**Caenorhabditis elegans Kinesin-like protein klp-3 (klp-3)**

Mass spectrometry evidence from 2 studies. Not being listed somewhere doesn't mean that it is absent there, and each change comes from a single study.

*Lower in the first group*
  whole L1 larvae of Caenorhabditis elegans (wild type N2) | UV-B (60 mJ/cm2, 6 h) vs mock treatment | 2.1-fold (n=5)
  whole L1 larvae of Caenorhabditis elegans lin-52(n771) mutants | UV-B (60 mJ/cm2, 6 h) vs mock treatment | 3-fold (n=5)

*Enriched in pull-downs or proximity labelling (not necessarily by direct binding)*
  streptavidin pull-downs from whole-worm lysates of Caenorhabditis elegans | SUTU-7::TurboID pull-down vs rab-3 promoter TurboID control pull-down | 17-fold (n=3)